flna (Filamin-A isoform X1) in Danio rerio [A0A2R8Q720]

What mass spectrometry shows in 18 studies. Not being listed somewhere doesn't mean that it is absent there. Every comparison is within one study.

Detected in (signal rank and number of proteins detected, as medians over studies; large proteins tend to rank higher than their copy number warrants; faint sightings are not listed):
  sperm; #8 of 4700 (1 study)
  gut; #3 of 480 (1 study)
  testis; #17 of 1100 (1 study)
  atrium; #140 of 5300 (1 study)
  gastrointestinal tract; #90 of 1700 (1 study)
  ventricle; #240 of 5000 (1 study)
  eye; #140 of 1700 (2 studies, 99 to 180)
  heart; #140 of 1200 (1 study)
  larva; #350 of 3700 (2 studies, 290 to 400)
  embryo; #280 of 1500 (3 studies, 260 to 470)
  larval trunk; #590 of 5700 (1 study)
  endothelial cells; #480 of 2000 (1 study)
  liver; #660 of 3000 (2 studies, 31 to 1300)

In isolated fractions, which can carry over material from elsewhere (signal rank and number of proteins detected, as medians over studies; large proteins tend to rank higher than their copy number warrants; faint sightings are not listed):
  lens, nucleus; #230 of 1500 (1 study)
  lens, cortex; #260 of 1600 (1 study)
  skeletal muscle, mitochondria; #270 of 1100 (1 study)